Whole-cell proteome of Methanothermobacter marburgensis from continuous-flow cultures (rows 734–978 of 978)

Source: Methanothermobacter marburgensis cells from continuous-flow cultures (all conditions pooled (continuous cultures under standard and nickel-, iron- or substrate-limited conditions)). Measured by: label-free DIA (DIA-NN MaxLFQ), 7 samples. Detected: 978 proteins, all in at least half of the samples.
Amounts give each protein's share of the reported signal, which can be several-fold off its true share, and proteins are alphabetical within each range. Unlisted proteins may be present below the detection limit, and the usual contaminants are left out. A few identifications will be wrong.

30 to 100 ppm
• argB, Acetylglutamate kinase
• aroA, 3-phosphoshikimate 1-carboxyvinyltransferase
• aroC, Chorismate synthase
• aroD, 3-dehydroquinate dehydratase
• aroK, Shikimate kinase
• cbiL, Precorrin-2 C(20)-methyltransferase
• coaBC, Coenzyme A biosynthesis bifunctional protein CoaBC
• cobN1, Predicted cobalamin biosynthesis protein N
• csl4, Exosome complex component Csl4
• egsA, Glycerol-1-phosphate dehydrogenase
• ehaO, Energy-converting hydrogenase A, subunit O
• ehaT, Energy-converting hydrogenase T, subunit T
• fadD, Acyl-CoA synthetase
• feoB2, Ferrous iron transport protein B
• fumA1, Fumarate hydratase
• fumA2, Fumarase related protein
• galE1, UDP-glucose 4-epimerase (NAD dependent) related protein
• galE2, UDP-glucose 4-epimerase
• gatA, Glutamyl-tRNA(Gln) amidotransferase subunit A
• gatD, Glutamyl-tRNA(Gln) amidotransferase subunit D
• glmM, Probable phosphoglucosamine mutase
• glyS, Glycine--tRNA ligase
• grpE, Protein GrpE
• hcgE, Hmd co-occurring protein HcgE
• hmdIII, H2-forming methylenetetrahydromethanopterin dehydrogenase III
• hom, Homoserine dehydrogenase
• ilvB, Acetolactate synthase
• infB, Probable translation initiation factor IF-2
• korA, 2-oxoglutarate synthase subunit KorA
• leuB, Predicted 3-isopropylmalate dehydrogenase
• lonB1, Archaeal Lon protease
• lysC, Aspartokinase
• mcrC, Methyl-coenzyme M reductase I operon protein C
• metE, Methionine synthase
• mfnA, Probable L-tyrosine/L-aspartate decarboxylase
• moeA1, Molybdenum cofactor biosynthesis protein
• moeA2, Molybdenum cofactor biosynthesis protein
• moeB, Predicted molybdopterin biosynthesis protein MoeB
• mre11, DNA double-strand break repair protein Mre11
• MTBMA_c00070, DUF169 domain-containing protein
• MTBMA_c00090, AcnX domain-containing protein
• MTBMA_c00130, Probable bifunctional tRNA threonylcarbamoyladenosine biosynthesis protein
• MTBMA_c00420, Predicted ATPase
• MTBMA_c00790, Uncharacterized protein
• MTBMA_c01110, Coenzyme F390 synthetase
• MTBMA_c02070, GTP-binding protein
• MTBMA_c02300, MurG-related protein
• MTBMA_c02450, Archaeal glutamate synthase
• MTBMA_c02760, Predicted amino acid kinase
• MTBMA_c02980, Predicted phosphohydrolase
• MTBMA_c03560, Uncharacterized protein
• MTBMA_c03600, Uncharacterized protein
• MTBMA_c03610, Predicted dTDP-glucose 4,6-dehydratase
• MTBMA_c03620, dTDP-4-dehydrorhamnose 3,5-epimerase
• MTBMA_c04250, Coenzyme F390 synthetase
• MTBMA_c04400, Predicted activator of 2-hydroxyglutaryl-CoA dehydratase
• MTBMA_c04430, Putative methylthioribose-1-phosphate isomerase
• MTBMA_c04480, tRNA-ribosyltransferase related protein
• MTBMA_c04820, Uncharacterized protein
• MTBMA_c05610, Predicted regulatory protein
• MTBMA_c05750, Uncharacterized protein
• MTBMA_c05980, Predicted phosphohydrolase
• MTBMA_c06310, Predicted phosphohydrolase
• MTBMA_c06320, RNase_Zc3h12a domain-containing protein
• MTBMA_c06370, Isopropylmalate dehydrogenase related protein
• MTBMA_c06440, F420-dependent glutamate synthase
• MTBMA_c06450, Archaeal glutamate synthase
• MTBMA_c06590, Predicted ATPase
• MTBMA_c06630, Predicted iron-dependent transcriptional regulator containing a FeoA domain
• MTBMA_c06700, 4Fe-4S ferredoxin-type domain-containing protein
• MTBMA_c06930, RNA-free ribonuclease P
• MTBMA_c07490, Uncharacterized protein
• MTBMA_c07560, Predicted transcriptional regulator
• MTBMA_c08210, Uncharacterized protein
• MTBMA_c08250, PepSY domain-containing protein
• MTBMA_c08720, Predicted ABC-type transporter protein, ATPase component
• MTBMA_c08880, Uncharacterized protein
• MTBMA_c08900, Uncharacterized protein
• MTBMA_c09060, Predicted CRISPR associated protein
• MTBMA_c09080, DUF1616 domain-containing protein
• MTBMA_c09170, Uncharacterized protein
• MTBMA_c09340, Predicted adenine-specific DNA methylase
• MTBMA_c09430, 16S rRNA aminocarboxypropyltransferase
• MTBMA_c09720, Predicted ATPase
• MTBMA_c10060, DUF2953 domain-containing protein
• MTBMA_c10100, Predicted transcriptional activator
• MTBMA_c10210, DUF371 domain-containing protein
• MTBMA_c10250, Predicted peptidase
• MTBMA_c10840, Predicted ABC-type transport system, ATP-binding protein
• MTBMA_c11040, Uncharacterized protein
• MTBMA_c11310, Carbamoyl-phosphate synthase
• MTBMA_c11420, TIGR00266 family protein
• MTBMA_c11470, DUF2121 domain-containing protein
• MTBMA_c11580, Predicted archaea-specific RecJ-like exonuclease
• MTBMA_c11730, DUF1890 domain-containing protein
• MTBMA_c12260, Zn-finger protein
• MTBMA_c12390, V4R domain-containing protein
• MTBMA_c12510, 4Fe-4S ferredoxin-type domain-containing protein
• MTBMA_c13360, Uncharacterized protein
• MTBMA_c13370, Uncharacterized protein
• MTBMA_c13550, Uncharacterized protein
• MTBMA_c13680, Predicted alcohol dehydrogenase
• MTBMA_c13770, Predicted chlorohydrolase
• MTBMA_c13830, P-type Ca(2+) transporter
• MTBMA_c14770, KaiC-related protein
• MTBMA_c15300, GTP cyclohydrolase 1 type 2 homolog
• MTBMA_c15370, Cobalt transport protein
• MTBMA_c15530, Predicted Fe-S oxidoreductase
• MTBMA_c16070, CBS domain-containing protein
• MTBMA_c16450, Predicted transporter protein
• MTBMA_c16470, Predicted signal transduction histidine kinase
• MTBMA_c16700, Predicted transcriptional regulator
• MTBMA_c17020, UPF0215 protein MTBMA_c17020
• MTBMA_c17460, Thymidylate synthase
• MTBMA_c17540, Uncharacterized protein
• MTBMA_c17890, RCK C-terminal domain-containing protein
• MTBMA_c17910, Uncharacterized protein
• MTBMA_c17930, L-fuculose phosphate aldolase
• mtrC2, Methyl coenzyme M reductase II, operon protein C
• mutS, DNA-binding protein MutS2
• nifH, Nitrogenase iron protein
• pheT, Phenylalanine--tRNA ligase beta subunit
• phoU1, Phosphate-specific transport system accessory protein PhoU
• ppcA, Phosphoenolpyruvate carboxylase
• purE1, Predicted phosphoribosylaminoimidazole carboxylase
• pyrC, Dihydroorotase
• pyrD, Dihydroorotate dehydrogenase
• queC, 7-cyano-7-deazaguanine synthase
• rfcS, Replication factor C small subunit
• rnhB, Ribonuclease HII
• rnz, Ribonuclease Z
• rps7, 30S ribosomal protein S7
• secY, Protein translocase subunit SecY
• tfrB, Fumarate reductase (CoM/CoB) subunit B
• thi4, Thiamine thiazole synthase
• top6B, Type 2 DNA topoisomerase 6 subunit B
• trkA, Predicted potassium uptake protein TrkA
• trpS, Tryptophan--tRNA ligase
• truB, Probable tRNA pseudouridine synthase B
• upp, Uracil phosphoribosyltransferase
• uspA1, Predicted universal stress protein

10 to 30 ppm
• ala, Alanine dehydrogenase
• argF, Ornithine carbamoyltransferase
• asp1, Aminotransferase
• asp2, Aminotransferase
• cab, Carbonic anhydrase
• cdc62, ORC1-type DNA replication protein
• dphB, Diphthine synthase
• ehbQ, Energy-converting hydrogenase B, subunit Q
• hemB, Delta-aminolevulinic acid dehydratase
• hemC, Probable porphobilinogen deaminase
• hjc, Holliday junction resolvase Hjc
• leuA2, Predicted 2-isopropylmalate synthase
• lonB2, Predicted ATP-dependent protease La
• MTBMA_c00270, Predicted small nuclear ribonucleoprotein
• MTBMA_c00510, Glutamine amidotransferase-related protein
• MTBMA_c00610, Predicted phosphoesterase
• MTBMA_c00670, Flavodoxin-like domain-containing protein
• MTBMA_c01060, Predicted nucleotidyl transferase
• MTBMA_c01300, Predicted ribokinase
• MTBMA_c01610, CBS domain containing protein
• MTBMA_c01840, Protein archease
• MTBMA_c01890, Predicted acetolactate synthase, large subunit
• MTBMA_c02000, Predicted tRNA methyltransferase subunit
• MTBMA_c02670, TIGR00153 family protein
• MTBMA_c03170, Predicted pterin-binding enzyme
• MTBMA_c03340, Phosphomannomutase related protein
• MTBMA_c03410, Predicted signal transduction protein
• MTBMA_c03480, Uncharacterized protein
• MTBMA_c03630, Glucose-1-phosphate thymidylyltransferase
• MTBMA_c03670, Transcriptional regulator
• MTBMA_c03910, Predicted homoserine O-acetyltransferase
• MTBMA_c05340, MEMO1 family protein MTBMA_c05340
• MTBMA_c05880, Predicted glycosyltransferase
• MTBMA_c06010, Methyl-coenzyme M reductase component A2-like protein
• MTBMA_c06380, TPR_REGION domain-containing protein
• MTBMA_c06420, Predicted glutamate synthase, subunit 1
• MTBMA_c06480, Iron-binding zinc finger CDGSH type domain-containing protein
• MTBMA_c06820, Predicted DNase
• MTBMA_c06880, Tungsten formylmethanofuran dehydrogenase, subunit C related protein
• MTBMA_c07120, PIN_9 domain-containing protein
• MTBMA_c08270, Predicted ATPase
• MTBMA_c08310, DUF5668 domain-containing protein
• MTBMA_c09250, Uncharacterized protein
• MTBMA_c09270, Predicted DNA double-strand repair ATPase Rad50
• MTBMA_c09300, NurA domain-containing protein
• MTBMA_c09330, Uncharacterized protein
• MTBMA_c09480, Predicted metal-dependent hydrolase
• MTBMA_c09810, 4Fe-4S ferredoxin-type domain-containing protein
• MTBMA_c09840, Predicted extracellular metal-binding protein
• MTBMA_c10340, Glycosyltransferase RgtA/B/C/D-like domain-containing protein
• MTBMA_c10530, Predicted transporter protein
• MTBMA_c10850, Flavoprotein
• MTBMA_c11170, DegT/DnrJ/EryC1/StrS aminotransferase family protein
• MTBMA_c11270, Uncharacterized protein
• MTBMA_c11360, Uncharacterized protein
• MTBMA_c11480, Thioredox_DsbH domain-containing protein
• MTBMA_c11530, DUF4398 domain-containing protein
• MTBMA_c11650, Uncharacterized protein
• MTBMA_c12320, Predicted transcriptional regulator
• MTBMA_c13110, Predicted ABC-type transport system, periplasmic component
• MTBMA_c13120, Heavy-metal chelation domain-containing protein
• MTBMA_c13220, Predicted metal-dependent transcriptional regulator
• MTBMA_c13880, Predicted RNA-binding protein
• MTBMA_c15060, B box-type domain-containing protein
• MTBMA_c15540, Elp3 domain-containing protein
• MTBMA_c15720, Histone deacetylase-related protein
• MTBMA_c16670, CBS domain containing protein
• MTBMA_c17010, Predicted ADP-ribose pyrophosphatase
• MTBMA_c17430, Uncharacterized protein
• MTBMA_c17640, UPF0127 protein MTBMA_c17640
• nrpR, Transcriptional repressor of nif & glnA operons NrpR
• pdxT, Pyridoxal 5'-phosphate synthase subunit PdxT
• pheA, Predicted prephenate dehydratase
• phoU2, Phosphate-specific transport system accessory protein PhoU
• pus10, tRNA pseudouridine synthase Pus10
• pyrB, Aspartate carbamoyltransferase
• rnp4, Ribonuclease P protein component 4
• rpoE1, Predicted DNA-directed RNA polymerase subunit E
• rpr43, Exosome complex component Rrp4
• secD, Protein-export membrane protein SecD
• srp54, Signal recognition particle 54 kDa protein
• tgtA, tRNA-guanine(15) transglycosylase
• thyA, Putative thymidylate synthase
• tiaS, tRNA(Ile2) 2-agmatinylcytidine synthetase TiaS
• trm1, tRNA (guanine(26)-N(2))-dimethyltransferase
• trpC, Indole-3-glycerol phosphate synthase
• trpE, Anthranilate synthase component 1
• trpG, Anthranilate synthase component 2
• tyrS, Tyrosine--tRNA ligase
• uvrA, UvrABC system protein A

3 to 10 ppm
• gatB, Aspartyl/glutamyl-tRNA(Asn/Gln) amidotransferase subunit B
• iorB, Indolepyruvate oxidoreductase subunit IorB
• mptD, Dihydroneopterin aldolase
• MTBMA_c00820, Cobyrinic acid a,c-diamide synthase-related protein
• MTBMA_c02900, CO dehydrogenase maturation factor
• MTBMA_c13100, DUF364 domain-containing protein
• MTBMA_c14860, Predicted hydrolase
• MTBMA_c15600, TraB family protein
• MTBMA_c15930, Tetratricopeptide repeat domain-containing protein
• murE, Predicted UDP-N-acetylmuramyl tripeptide synthase
• purF, Amidophosphoribosyltransferase
• pyrH, Uridylate kinase
• recJ, Single-stranded-DNA-specific exonuclease

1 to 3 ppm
• MTBMA_c16130, Predicted 6-pyruvoyl tetrahydrobiopterin synthase